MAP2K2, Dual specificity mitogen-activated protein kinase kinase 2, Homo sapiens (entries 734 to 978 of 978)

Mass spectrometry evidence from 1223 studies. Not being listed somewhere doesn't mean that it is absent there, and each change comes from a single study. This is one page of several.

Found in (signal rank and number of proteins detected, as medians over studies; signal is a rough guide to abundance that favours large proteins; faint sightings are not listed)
VL-17A cells | rank 3800 of 6100 (1 study)
A375R cells | rank 3700 of 5600 (1 study)
NIH:OVCAR-3 cells | rank 3400 of 4900 (1 study)
HMC3 cells | rank 4400 of 8200 (1 study)
synovial membrane | rank 4300 of 7000 (1 study)
pluripotent stem cells | rank 3900 of 5600 (1 study)
SEM cells | rank 4700 of 8100 (1 study)
choroid plexus organoids | rank 4200 of 6300 (1 study)

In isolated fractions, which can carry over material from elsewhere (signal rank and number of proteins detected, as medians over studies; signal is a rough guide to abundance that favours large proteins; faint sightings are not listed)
L363 cells, cell surface | rank 280 of 3000 (1 study)
fibroblasts, cytosol | rank 440 of 6100 (1 study)
fibroblasts, cytosol (Homo sapiens with Murine respirovirus) | rank 440 of 5900 (1 study)
MIA PaCa-2 cells, soluble fraction | rank 290 of 2000 (1 study)
spinal cord, synaptoneurosomes | rank 510 of 5500 (1 study)
ARH-77 cells, cell surface | rank 360 of 2500 (1 study)
cerebral cortex, synaptoneurosomes | rank 590 of 5400 (1 study)
MDA-MB-231 cells, nucleus | rank 560 of 4600 (1 study)
KOPN-8 cells, cell surface | rank 400 of 2100 (1 study)
3D bone model, culture medium | rank 430 of 2300 (1 study)
SHEP21N cells, membranes | rank 510 of 3200 (1 study)
seminal plasma, extracellular vesicles | rank 430 of 2200 (1 study)
HEK293F cells, cytoplasm | rank 710 of 5700 (1 study)
iPSC-derived cortical neurons, insoluble fraction | rank 550 of 3200 (1 study)
MIA PaCa-2 cells, cell surface | rank 370 of 1300 (1 study)
brain white matter, myelin | rank 680 of 4600 (1 study)
frontal cortex, sarkosyl-insoluble fraction | rank 470 of 2100 (1 study)
brain, sarkosyl-insoluble fraction | rank 510 of 2500 (1 study)
HEK293F cells, cytosol | rank 580 of 2900 (1 study)
RPMI 8226 cells, cell surface | rank 640 of 3400 (1 study)
AMO-1 cells, cell surface | rank 610 of 3000 (2 studies, 450 to 760)
NGP cells, plasma membrane | rank 830 of 5500 (1 study)
BEL-1 cells, cell surface | rank 540 of 2300 (1 study)
THP-1 macrophages, lipid droplets | rank 460 of 1600 (1 study)
angular gyrus, sarkosyl-insoluble fraction | rank 1000 of 7500 (1 study)
breast adipose tissue, extracellular vesicles | rank 570 of 2300 (1 study)
engineered vascular tissue, ECM-enriched extract (guanidine) | rank 1100 of 7800 (1 study)
MM.1S cells, cell surface | rank 690 of 2900 (1 study)
fetal cortex cerebroids, soluble ECM fraction | rank 680 of 2800 (1 study)
virions (Human betaherpesvirus 5 with Homo sapiens) | rank 690 of 2800 (1 study)
LAPC-4 cells, extracellular vesicles | rank 990 of 5600 (1 study)
MDA-MB-231 cells, cytosol | rank 860 of 4200 (1 study)
EBV B lymphoblastoid cells, cell surface | rank 700 of 2700 (1 study)
fibroblasts, organelles (Homo sapiens with Murine respirovirus) | rank 1100 of 6700 (1 study)
KE-37 cells, centrosomes | rank 740 of 3000 (1 study)
fibroblasts, organelles | rank 1100 of 6700 (1 study)
engineered vascular tissue, soluble extract | rank 1200 of 8100 (1 study)
HEK293 cells, cytosol | rank 860 of 3500 (1 study)
cerebral cortex, microvessels | rank 1200 of 6100 (1 study)
Jurkat cells, extracellular vesicles | rank 1000 of 4600 (1 study)
nasal epithelial cells, mucus | rank 980 of 4000 (1 study)
bronchial epithelial cells, mucus | rank 990 of 4000 (1 study)
IMR-90 cells, soluble fraction | rank 1300 of 7100 (1 study)
BEAS-2B cells, cytoplasm | rank 1000 of 3800 (1 study)
K562 cells, lysosomal insoluble fraction | rank 1000 of 3600 (1 study)
K562 cells, NP-40-soluble fraction | rank 1300 of 5400 (1 study)
neuroblastoma xenograft, plasma membrane | rank 1200 of 4400 (1 study)
SK-N-BE(2)-C cells, plasma membrane | rank 1300 of 4900 (1 study)
IMR-90 cells, insoluble fraction | rank 1700 of 7300 (1 study)
HEK293T cells, microsomes | rank 1600 of 6400 (1 study)
foreskin fibroblasts, cytoplasm | rank 1800 of 5900 (1 study)
A549 cells, late endosomes (Homo sapiens with Influenza A virus) | rank 2000 of 7200 (1 study)
A549 cells, early endosomes (Homo sapiens with Influenza A virus) | rank 2100 of 7400 (1 study)
glioblastoma cells, mitochondria-associated membranes | rank 2200 of 7500 (1 study)

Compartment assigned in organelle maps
cytosol | U2OS cells, NCI-H727 cells, Flp-In 293 cells, HFFF2 cells, HEK293 cells, SGBS adipocytes, SGBS preadipocytes, THP-1 cells, iNeurons, iPSC-CMs, CFBE41o- cells, A549 cells
dense cytosol | MRC-5 cells, fibroblasts

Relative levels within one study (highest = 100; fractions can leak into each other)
BT-20 cells 100, HCC1143 cells 70, HCC38 cells 69, HCC1419 cells 69, down to T47D cells 49
KOPN-8 cells cell surface 100, BEL-1 cells cell surface 57, TOM-1 cells cell surface 56, EBV B lymphoblastoid cells cell surface 53, down to RS4;11 cells cell surface 28
Mono-Mac-6 cells 100, U-937 cells 99, KG-1a cells 94, MM6 cells 92, down to NB4 cells 41
TALL-104 cells 100, CCRF-HSB-2 cells 80, P12-ICHIKAWA cells 79, COG-LL-332h cells 72, down to P30-OHKUBO cells 38
TT cells 100, COR-L24 cells 91, KYSE-270 cells 12, SU.86.86 cells 12
Hep3B cells 100, SNU-387 cells 89, PLC/PRF/5 cells 79, HuH-1 cells 65, down to HuH-6 cells 39
NCI-H1975 cells 100, LPS141 cells 61, A431 cells 57, SK-MEL-2 cells 51, down to BLM cells 35
MIA PaCa-2 cells 100, SW1990 cells 93, AsPC-1 cells 80, Panc 10.05 cells 71, down to HPAC cells 44
Hep3B cells 100, SNU-387 cells 89, PLC/PRF/5 cells 79, HuH-1 cells 65, down to Huh-6 cells 39
SK-OV-3 cells 100, OVSAHO cells 97, CaOV3 cells 76, KURAMOCHI cells 73, down to NIH:OVCAR-3 cells 40
reticulocytes 100, bone marrow reticulocytes 34, red blood cells 25
fractions of neural stem cells: cytosol 100, whole 79, nucleus 27
NOMO-1 cells 100, K562 cells 93, MOLM-16 cells 43
fractions of HEK293T cells: whole 100, microsomes 70, REEP5-positive ER membrane vesicles 46
fractions of MDA-MB-231 cells: small extracellular vesicles 100, blebbisomes 71, motile vesicles 62, large extracellular vesicles 39

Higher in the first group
dexamethasone (1 µM, 48 h) vs untreated [human A549 lung adenocarcinoma cells]: 1.6× (n=4)
BT-549 triple-negative breast cancer cells vs non-tumorigenic MCF-10A cells [human BT-549 breast cancer cells vs human MCF-10A breast epithelial cells]: 2.3× (n=9)
day 70 vs day 0 of differentiation [human cerebral organoids derived from stem cells]: 1.5× (n=4)
day 120 vs day 0 of differentiation [human cerebral organoids derived from stem cells]: 1.6× (n=4)
cortical organoids (IDMA medium) vs undifferentiated iPSCs [10-week cortical organoids differentiated from human induced pluripotent stem cells vs human induced pluripotent stem cells (UCLiOO017-A-1 line)]: 1.7× (n=3)
MG132 vs DMSO in cysteine-free medium [human HEK293T cells]: 1.6× (n=4)
day 12 of hepatogenic differentiation vs day 0 undifferentiated [human induced pluripotent stem cells undergoing hepatogenic differentiation]: 2.2× (n=4)
day 12 of HC3X differentiation vs day 0 undifferentiated [human induced pluripotent stem cells undergoing hepatogenic differentiation]: 2.3× (n=4)
day 20 of HC3X differentiation vs day 0 undifferentiated [human induced pluripotent stem cells undergoing hepatogenic differentiation]: 2.2× (n=4)
HNF4A DNA-binding domain deletion vs wild type, at day 16 [immature hepatocytes (day 16 of differentiation) derived from human embryonic stem cells]: 1.6× (n=4)
ionizing radiation-induced senescence vs proliferating cells [human hTERT RPE-1 retinal pigment epithelial cells]: 1.5× (n=4)
Ngn2-induced neurons (18 days) vs hiPSCs [human hiPSC-derived Ngn2-induced neurons vs human hiPSCs]: 1.8× (n=2)
day 10 vs day 0 of neuronal differentiation [H9 human embryonic stem cells differentiating into induced neurons by NGN2 induction]: 1.3× (n=2)
9 days of differentiation vs undifferentiated iPSCs [human iPSC-derived NGN2-induced glial-free excitatory neurons (igNeurons) differentiated from iPSCs]: 2.3× (n=3)
day 40 neurons vs undifferentiated iPSCs [human iPSC-derived NGN2-induced glial-free excitatory neurons (igNeurons) differentiated from iPSCs]: 2.6× (n=3)
day 7 of neuronal induction vs undifferentiated iPSCs [human iPSC-derived cells carrying doxycycline-inducible NGN2, cultured feeder-free]: 1.9× (n=3)
day 14 of neuronal induction vs undifferentiated iPSCs [human iPSC-derived cells carrying doxycycline-inducible NGN2, cultured feeder-free]: 2.1× (n=3)
pro-fibrotic conditions (no bFGF, higher seeding density) vs control (bFGF) [decellularized extracellular matrix deposited by iPSC-derived cardiac fibroblasts]: 2.3× (n=3)
apical-out suspension culture vs Matrigel culture, both in differentiation medium for 6 days [human jejunal enteroids derived from adult stem cells]: 1.7× (n=4)
palbociclib (7 days) vs DMSO, in serum-containing medium [human MDA-MB-231 breast cancer cells]: 1.6× (n=2)
palbociclib (7 days) vs DMSO, serum-free medium for the last 24 h [human MDA-MB-231 breast cancer cells]: 1.7× (n=3)
MDA-MB-231 triple-negative breast cancer cells vs non-tumorigenic MCF-10A cells [human MDA-MB-231 breast cancer cells vs human MCF-10A breast epithelial cells]: 5.1× (n=9)
day 21 neural stem cells vs day 0 iPSCs [3D neural stem cell spheroids derived from human SBAD2 iPSCs by neural induction vs human SBAD2 induced pluripotent stem cells]: 2× (n=5)
10 µM KBU2046 (72 h) vs DMSO vehicle [human PC3 prostate cancer cells]: 2.5× (n=3)
STAU1 knockdown vs control [human RD embryonal rhabdomyosarcoma cells]: 1.9× (n=3)
day 3 vs day 0 of neuronal induction, 2D culture [human ReNcell neural stem cells differentiated into neurons]: 1.5× (n=2)
day 8 vs day 0 of neuronal induction, 2D culture [human ReNcell neural stem cells differentiated into neurons]: 1.5× (n=2)
day 18 vs day 0 of neuronal induction, 3D culture [human ReNcell neural stem cells differentiated into neurons]: 1.3× (n=2)
palbociclib alone (enlarged) vs palbociclib plus Torin1 for 6 days [human RPE1 cells arrested in G1 with palbociclib]: 1.4× (n=3)
FLCN knockout vs FLCN wild-type [human RPTEC/TERT1 renal proximal tubular epithelial cells]: 1.8× (n=3)
2 days after wounding vs 1 day after wounding [full-thickness skin biopsies from leg wounds of healthy older adults]: 1.5× (n=14)
periprosthetic joint infection vs non-infectious arthroplasty failure [sonicate fluid from arthroplasty components removed at revision surgery from people]: 2.9× (n=24)

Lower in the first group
EBV infection (2 days) vs uninfected [primary B cells isolated from human peripheral blood and cultured]: 1.4× (n=3)
EBV infection (4 days) vs uninfected [primary B cells isolated from human peripheral blood and cultured]: 1.3× (n=3)
bone marrow (immature) reticulocytes vs circulating reticulocytes [human bone marrow reticulocytes vs human circulating reticulocytes isolated from peripheral blood]: 2.8× (n=4)
c9+FTLD-TDP vs healthy control [brain tissue from human donors]: 1.8× (n=10)
STM METTL3 inhibitor vs DMSO [cultured human cells]: 1.3× (n=4)
60 days of differentiation vs undifferentiated stem cells [human neocortex-derived neuroepithelial stem cell cultures]: 1.8× (n=3)
120 days of differentiation vs undifferentiated stem cells [human neocortex-derived neuroepithelial stem cell cultures]: 2× (n=2)
cerebral amyloid angiopathy vs non-demented controls (Braak 0-3) [frontal cortex tissue homogenates from human donors]: 1.6× (n=5)
MRPS27 knockout vs wild type [human HEK293 cells]: 1.7× (n=4)
cPDS vs untreated [human HEK293T cells]: 1.7× (n=5)
MG132 (from 2 h after infection) vs no MG132, in vaccinia virus infection at 12 h [human HFFF-TERT fibroblasts]: 1.3× (n=3)
day 7 of differentiation vs day 0 iPSCs [human Ff-I01 iPSCs differentiated into hepatocyte-like cells in 2D culture]: 1.3× (n=3)
day 9 of differentiation vs day 0 iPSCs [human Ff-I01 iPSCs differentiated into hepatocyte-like cells in 2D culture]: 1.6× (n=3)
day 11 of differentiation vs day 0 iPSCs [human Ff-I01 iPSCs differentiated into hepatocyte-like cells in 2D culture]: 1.9× (n=3)
day 13 of differentiation vs day 0 iPSCs [human Ff-I01 iPSCs differentiated into hepatocyte-like cells in 2D culture]: 1.8× (n=3)
day 17 of differentiation vs day 0 iPSCs [human Ff-I01 iPSCs differentiated into hepatocyte-like cells in 2D culture]: 2.9× (n=2)
differentiation day 3 (72 h) vs proliferating myoblasts (day -1) [immortalized human KM155C25 skeletal muscle satellite cells]: 1.5× (n=3)
differentiation day 4 (96 h) vs proliferating myoblasts (day -1) [immortalized human KM155C25 skeletal muscle satellite cells]: 1.6× (n=3)
CL1-5 cell line vs CL1-0 cell line [membrane proteins from human lung adenocarcinoma cell lines]: quantified only in CL1-0 (n=3)
hypoxia (1% O2) vs normoxia [mitochondria isolated from human MCF-7 cells]: 11×
JPH203 vs untreated [human MIA PaCa-2 pancreatic cancer cells]: 1.3× (n=3)
5 uM brequinar (24 h) vs DMSO [human PaTu-8902 pancreatic cancer cells]: 1.4× (n=3)
500 nM brequinar (7 days) vs DMSO [human PaTu-8902 pancreatic cancer cells]: 1.3× (n=3)
5 uM brequinar (7 days) vs DMSO [human PaTu-8902 pancreatic cancer cells]: 1.4× (n=3)
erythrocytes vs circulating reticulocytes [human erythrocytes isolated from peripheral blood vs human circulating reticulocytes isolated from peripheral blood]: 3.8× (n=4)
500 nM decitabine vs untreated [human SKOV3-IP1 ovarian cancer cells]: 1.6× (n=3)
FB23-2 (8 µM, 24 h) vs DMSO [patient-derived SU-DIPGXIII diffuse midline glioma cells]: quantified only in DMSO control (n=3)
Pladienolide B (1.5 nM, 48 h) vs untreated [human SW620 colorectal adenocarcinoma cells]: 1.4× (n=3)

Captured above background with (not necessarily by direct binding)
FLAG-PLIN5 pull-down vs FLAG-β-Gal pull-down [anti-FLAG pull-downs from human AC16 cardiomyocytes]: 3.1× (n=3)
FLAG-PLIN5(Δ461-463) pull-down vs FLAG-β-Gal pull-down [anti-FLAG pull-downs from human AC16 cardiomyocytes]: 2.3× (n=3)
6psHA pull-down vs biotin alone [pull-downs with NeutrAvidin beads from lysates of human bone marrow stromal cells]: 2× (n=5)
RAF1-TurboID vs GFP-TurboID, both in full medium [streptavidin pull-downs of biotinylated proteins from human cells with doxycycline-inducible TurboID fusions]: 4.3× (n=3)
RAF1-TurboID vs GFP-TurboID, both serum starved for 20 h [streptavidin pull-downs of biotinylated proteins from human cells with doxycycline-inducible TurboID fusions]: 4.3× (n=3)
RAF1-TurboID vs GFP-TurboID, both amino acid starved for 30 min [streptavidin pull-downs of biotinylated proteins from human cells with doxycycline-inducible TurboID fusions]: 4× (n=3)
RAF1 catalytic domain-TurboID vs GFP-TurboID, both in full medium [streptavidin pull-downs of biotinylated proteins from human cells with doxycycline-inducible TurboID fusions]: 4× (n=3); this study has 2 more such comparisons
PHB2-BirA*-Flag pull-down vs BirA*-Flag alone [streptavidin pull-downs from human cultured cells expressing BirA*-Flag fusions]: 5.3× (n=3)
BirA*-GR pull-down vs BirA* alone, both vehicle-treated [BioID streptavidin pull-downs of BirA*-GR from human Flp-In T-REx 293 cells vs streptavidin pull-downs of BirA* control from human Flp-In T-REx 293 cells]: 2.3× (n=2)
EPHB6-BirA*-FLAG pull-down vs YFP-BirA*-FLAG control [streptavidin pull-downs from human Flp-In T-REx HEK293 cells expressing BirA* fusion proteins, treated with tetracycline and biotin]: 6.6× (n=3)
MEK1-TurboID vs GFP-TurboID control, both with doxycycline and biotin [streptavidin pull-downs from human HEK293 T-REx cells with doxycycline-inducible V5-TurboID fusions]: 20× (n=3)
BirA*-PHF21A pull-down vs BirA*-NLS [streptavidin pull-downs from human HEK293T cells transiently expressing BirA* fusion proteins]: 2.7× (n=3)
XO44 probe vs no probe [XO44 kinase-probe pull-downs from human HEK293T cells]: 23× (n=2)
AIFM1-HA pull-down vs mock [anti-HA pull-downs from human HEK293T AIFM1 knockout cells]: quantified only in AIFM1-HA (n=4)
EPHA2-BirA*-FLAG BioID vs YFP-BirA*-FLAG control [streptavidin pull-downs from human HEK293 T-REx cells expressing BirA*-FLAG fusions, induced with tetracycline and treated with biotin]: 6.4× (n=3)
WEL028 (1 µM, 48 h) probe pull-down vs DMSO vehicle, FES S700C knock-in [WEL028 probe streptavidin pull-downs from human HL-60 cells differentiated towards macrophages with PMA (16 nM, 48 h)]: quantified only in S700C WEL028 (n=3)
probe XO44 (2 µM, 1 h) vs DMSO [probe-labelled proteins enriched by NeutrAvidin pull-down from human Jurkat cells]: 8.3× (n=3)
XO44 probe vs DMSO without probe [streptavidin pull-downs from human MV4-11 cells]: 64× (n=2)
XO44 probe vs no probe [XO44 probe pull-downs from human MV4-11 cells]: 2.2× (n=2)
1 µM XO44 probe vs no probe (DMSO only) [XO44 probe pull-downs from human MV4-11 cells]: 33× (n=2)
XO44 probe vs DMSO without probe [streptavidin pull-downs from human RPE1 cells]: quantified only in RPE1 XO44 (n=2)
GFP-VPS4a pull-down vs GFP control pull-down [anti-GFP pull-downs from human U2OS cells]: 3.1× (n=3)

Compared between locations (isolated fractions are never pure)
nucleus vs cytosol, resting cells [Homo sapiens CD4+ T cells]: 8.1× lower (n=3)
membrane/organelle fraction vs cytosol, resting cells [Homo sapiens CD4+ T cells]: 3.7× lower (n=3)
isolated cerebral vessels vs bulk cortical tissue [cortical brain tissue of healthy adult humans]: 4.1× lower (n=4)
nucleus vs cytoplasm in mock-infected cells [Homo sapiens cultured cells]: 48× lower (n=4)
fibroblasts vs iPSCs [Homo sapiens]: 1.3× higher (n=3)
foreskin fibroblasts vs HS980 embryonic stem cells [Homo sapiens]: 1.4× higher (n=3)
nuclear vs cytoplasmic fraction, mock-infected [Homo sapiens foreskin fibroblasts]: 2.6× lower (n=3)
nuclear fraction vs cytoplasmic fraction [Homo sapiens HEK293F cells]: 10× lower (n=4)
microsomes vs cell lysate [human HEK293T cells expressing cleavable epitope-tagged REEP5]: 1.5× lower (n=3)
neurites vs somata, wild-type ZNF804A [Homo sapiens iPSC-derived cortical neurons]: 1.9× higher (n=5)
KURAMOCHI vs NIHOVCAR3 cells [Homo sapiens]: 1.8× higher (n=6)
MoVes vs small EVs [extracellular vesicles from human MDA-MB-231 breast cancer cells]: 1.5× lower (n=3)
nucleus vs whole cell input [human neural stem cells]: 2.7× lower (n=4)
nucleus vs cytosol [human neural stem cells]: 3.7× lower (n=4)
PC3 vs 22RV1 cells, both vehicle controls in full medium [Homo sapiens]: 2.9× higher (n=2)
RKO cells vs iPSCs [Homo sapiens]: 1.6× lower (n=3)
skull vs pelvis [Homo sapiens]: 1.9× higher (n=15)

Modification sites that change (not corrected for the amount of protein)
K187 acetylation (P36507): HDAC3 knockout with catalytically inactive HDAC3 vs wild type [human HAP1 cells]: 1.5× lower (n=3)
S222 phosphorylation (P36507): 10% serum (10 min) vs untreated [human DLD-1 cells]: 1.8× higher (n=4)
S222 phosphorylation (P36507): 10% serum (10 min) vs untreated [human HaCaT cells]: 5.4× higher (n=4)
S222 phosphorylation (P36507): 10% serum (10 min) vs untreated [human HepG2 cells]: 2.9× higher (n=4)
S222 phosphorylation (P36507): 10% serum (10 min) vs untreated [human ML-1 cells]: 3.1× higher (n=4)
S222 phosphorylation (P36507): insulin (10 nM, 15 min) vs unstimulated [human SH-SY5Y neuroblastoma cells, serum-starved for 4 h]: 1.9× higher (n=5)
S222 phosphorylation (P36507): IGF-1 (10 nM, 15 min) vs unstimulated [human SH-SY5Y neuroblastoma cells, serum-starved for 4 h]: 2.6× higher (n=6)
S222 phosphorylation (P36507): 1Ins analog (10 nM, 15 min) vs unstimulated [human SH-SY5Y neuroblastoma cells, serum-starved for 4 h]: 5× higher (n=6)
S226 phosphorylation (P36507): 30 min anti-IgM stimulation vs unstimulated, both with DMSO solvent [human BL-2 Burkitt lymphoma cells]: 1.4× higher (n=2)
S226 phosphorylation (P36507): 10% serum (10 min) vs untreated [human BT-474 cells]: 1.6× higher (n=4)
S226 phosphorylation (P36507): 10% serum (10 min) vs untreated [human DLD-1 cells]: 1.6× higher (n=4)
S226 phosphorylation (P36507): 10% serum (10 min) vs untreated [human HaCaT cells]: 6.7× higher (n=4)
S226 phosphorylation (P36507): 10% serum (10 min) vs untreated [human HepG2 cells]: 2.6× higher (n=4)
S226 phosphorylation (P36507): 10% serum (10 min) vs untreated [human ML-1 cells]: 2× higher (n=4)
S226 phosphorylation (P36507): insulin (10 nM, 15 min) vs unstimulated [human SH-SY5Y neuroblastoma cells, serum-starved for 4 h]: 2.2× higher (n=5)
S226 phosphorylation (P36507): IGF-1 (10 nM, 15 min) vs unstimulated [human SH-SY5Y neuroblastoma cells, serum-starved for 4 h]: 2.7× higher (n=6)
S226 phosphorylation (P36507): 1Ins analog (10 nM, 15 min) vs unstimulated [human SH-SY5Y neuroblastoma cells, serum-starved for 4 h]: 3.6× higher (n=6)
S23 phosphorylation (P36507): Salmonella infection (30 min) vs uninfected [human HCT116 cells]: 3.3× higher (n=3)
S23 phosphorylation (P36507): Salmonella infection (2 h) vs uninfected [human HCT116 cells]: 3.9× higher (n=3)
S23 phosphorylation (P36507): monkeypox virus infection (12 h) vs mock [human foreskin fibroblast HFF-1 cells]: 2.1× higher (n=5)
S23 phosphorylation (P36507): 10% serum (10 min) vs untreated [human ML-1 cells]: 260× lower (n=4)
S23 phosphorylation (P36507): brigatinib (2.5 µM, 24 h) vs untreated [human OVCAR-8 ovarian cancer cells]: 1.4× higher (n=3)
S23 phosphorylation (P36507): 2 µM rosiglitazone vs solvent control [differentiated human SGBS adipocytes at day 12]: 1.8× lower (n=4)
S23 phosphorylation (P36507): SCF (30 min) vs untreated [human skin-derived mast cells cultured from skin]: 1.7× higher (n=3)
S23 phosphorylation (P36507): SCF (30 min) vs untreated [human skin-derived mast cells cultured from foreskin tissue]: 1.7× higher (n=3)
S23 phosphorylation (P36507): lipid-tethered Siglec-9 glycopolypeptide vs vehicle, both with LPS for 5 min [CMAS knockout THP-1 macrophages stimulated with LPS]: 3.6× higher (n=3)
S23 phosphorylation (P36507): 10 µM L41 (72 h) vs untreated [human U251 glioblastoma cells]: 2× higher (n=4)
S23 phosphorylation (P36507): 10 µM ALGERNON (72 h) vs untreated [human U251 glioblastoma cells]: 1.7× higher (n=4)
S26 phosphorylation (P36507): orthochromatic stage vs polychromatophilic stage [FACS-sorted erythroid cells from in vitro differentiation of human CD34+ hematopoietic stem and progenitor cells]: 5.8× higher (n=4)
S293 phosphorylation (P36507): cardiac progenitor cell EVs (30 min) vs PBS [human HMEC-1 microvascular endothelial cells]: 1.6× higher (n=3)
S293 phosphorylation (P36507): SCF (8 min) vs untreated [human skin-derived mast cells cultured from skin]: 9× higher (n=3)
S293 phosphorylation (P36507): SCF (30 min) vs untreated [human skin-derived mast cells cultured from skin]: 13× higher (n=3)
S293 phosphorylation (P36507): SCF (8 min) vs untreated [human skin-derived mast cells cultured from foreskin tissue]: 9× higher (n=3)
S293 phosphorylation (P36507): SCF (30 min) vs untreated [human skin-derived mast cells cultured from foreskin tissue]: 13× higher (n=3)
S295 phosphorylation (P36507): 30 min anti-IgM stimulation vs unstimulated, both with DMSO solvent [human BL-2 Burkitt lymphoma cells]: 1.8× higher (n=2)
S295 phosphorylation (P36507): 10% serum (10 min) vs untreated [human cardiac myocytes (HCM) in culture]: 4.1× higher (n=4)
S295 phosphorylation (P36507): 10% serum (10 min) vs untreated [human DLD-1 cells]: 4.2× higher (n=4)
S295 phosphorylation (P36507): MRTX1257 (24 h) vs DMSO [human NCI-H358 lung cancer cells]: 1.5× lower (n=4)
S295 phosphorylation (P36507): MRTX1257 (24 h) vs DMSO [human MIA PaCa-2 pancreatic cancer cells]: 1.9× lower (n=4)
S295 phosphorylation (P36507): 10% serum (10 min) vs untreated [human ML-1 cells]: 2× higher (n=4)
S295 phosphorylation (P36507): SCF (8 min) vs untreated [human skin-derived mast cells cultured from skin]: 13× higher (n=3)
S295 phosphorylation (P36507): SCF (30 min) vs untreated [human skin-derived mast cells cultured from skin]: 24× higher (n=3)
S295 phosphorylation (P36507): SCF (8 min) vs untreated [human skin-derived mast cells cultured from foreskin tissue]: 13× higher (n=3)
S295 phosphorylation (P36507): SCF (30 min) vs untreated [human skin-derived mast cells cultured from foreskin tissue]: 24× higher (n=3)
S295 phosphorylation (P36507): LB-100 (4 µM, 12 h) vs untreated [human SW-480 colorectal adenocarcinoma cells]: 1.6× higher (n=4)
S295 phosphorylation (P36507): hypoxia and glucose deprivation vs normoxia and glucose-replete [human T24 bladder cancer cells]: 3.3× lower (n=3)
S30 phosphorylation (P36507): brigatinib (2.5 µM, 24 h) vs untreated [human OVCAR-8 ovarian cancer cells]: 1.6× higher (n=3)
S306 phosphorylation (P36507): 10% serum (10 min) vs untreated [human BT-474 cells]: 1.8× higher (n=4)
S306 phosphorylation (P36507): 10% serum (10 min) vs untreated [human cardiac myocytes (HCM) in culture]: 2.4× higher (n=4)
S306 phosphorylation (P36507): 10% serum (10 min) vs untreated [human DLD-1 cells]: 1.6× higher (n=4)
S306 phosphorylation (P36507): 10% serum (10 min) vs untreated [human HepG2 cells]: 2.5× higher (n=4)
S306 phosphorylation (P36507): 10% serum (10 min) vs untreated [human ML-1 cells]: 2.1× higher (n=4)
S76 phosphorylation (P36507): copanlisib (24 h) vs vehicle control (24 h) [human pancreatic ductal adenocarcinoma cells]: 3.3× higher (n=3)
S76 phosphorylation (P36507): copanlisib plus subasumstat (24 h) vs vehicle control (24 h) [human pancreatic ductal adenocarcinoma cells]: 3.3× higher (n=3)
T394 phosphorylation (P36507): 30 min anti-IgM stimulation vs unstimulated, both with DMSO solvent [human BL-2 Burkitt lymphoma cells]: 1.4× higher (n=2)
T394 phosphorylation (P36507): MRTX1257 (24 h) vs DMSO [human NCI-H358 lung cancer cells]: 1.4× lower (n=4)
T394 phosphorylation (P36507): MRTX1257 (72 h) vs DMSO [human NCI-H358 lung cancer cells]: 1.4× lower (n=4)
T394 phosphorylation (P36507): 10% serum (10 min) vs untreated [human HaCaT cells]: 1.6× higher (n=4)
T394 phosphorylation (P36507): cisplatin for 24 h vs untreated, V5 control cells [human OVCAR5 ovarian cancer cells]: 1.8× lower (n=4)
T394 phosphorylation (P36507): cisplatin for 24 h vs untreated, V5-CT45 cells [human OVCAR5 ovarian cancer cells]: 1.9× lower (n=4)
T394 phosphorylation (P36507): USP7 inhibitor (2 h) vs untreated [human retinal pigment epithelial cells]: 1.7× lower (n=3)
T394 phosphorylation (P36507): USP7 inhibitor (4 h) vs untreated [human retinal pigment epithelial cells]: 1.9× lower (n=2)
T394 phosphorylation (P36507): SCF (8 min) vs untreated [human skin-derived mast cells cultured from skin]: 2.3× higher (n=3)
T394 phosphorylation (P36507): SCF (30 min) vs untreated [human skin-derived mast cells cultured from skin]: 2.6× higher (n=3)
T394 phosphorylation (P36507): SCF (8 min) vs untreated [human skin-derived mast cells cultured from foreskin tissue]: 2.3× higher (n=3)
T394 phosphorylation (P36507): SCF (30 min) vs untreated [human skin-derived mast cells cultured from foreskin tissue]: 2.6× higher (n=3)
T396 phosphorylation (P36507): differentiated adipocytes (solvent) vs preadipocytes [differentiated human SGBS adipocytes at day 12 vs human SGBS preadipocytes]: 43× lower (n=4)